## Cer with a 26:0 acyl chain

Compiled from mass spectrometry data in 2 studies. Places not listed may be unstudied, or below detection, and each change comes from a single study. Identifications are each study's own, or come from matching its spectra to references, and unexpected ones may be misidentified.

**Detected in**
  epididymal adipose tissue (Mus musculus)  1 study
  cerebral cortex (Mus musculus)  1 study
  liver (Mus musculus)  1 study
  skeletal muscle (Mus musculus)  1 study